**IFT140 A341P versus wild-type IFT140 interactome in human HEK293 cells**

IFT140 is a subunit of intraflagellar transport complex A (IFT-A), which mediates retrograde ciliary transport. Ciliopathy-associated missense variants may weaken particular protein interactions. Tagged IFT140 carrying A341P, a proline substitution in the WD40 region, and tagged wild-type IFT140 were each affinity-purified on Strep-Tactin beads from stable HEK293 lines.

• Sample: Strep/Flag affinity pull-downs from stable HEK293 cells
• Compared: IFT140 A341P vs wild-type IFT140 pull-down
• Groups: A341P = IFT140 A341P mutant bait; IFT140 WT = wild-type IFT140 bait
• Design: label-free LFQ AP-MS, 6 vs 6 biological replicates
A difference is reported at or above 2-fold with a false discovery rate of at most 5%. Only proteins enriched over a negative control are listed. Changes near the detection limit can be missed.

Of 2911 proteins tested, none was higher and 4 lower in “A341P” than in “IFT140 WT”.

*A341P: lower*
• WDR35 WD repeat-containing protein 35: 5.6-fold
• WDR19 WD repeat-containing protein 19: 4.3-fold
• IFT122 Intraflagellar transport protein 122 homolog: 4.3-fold
• TTC21B Tetratricopeptide repeat protein 21B: 3.3-fold

WDR35, WDR19, IFT122 and TTC21B, four other core IFT-A subunits, all co-purify several-fold less with the A341P bait. This points to impaired incorporation into the complex.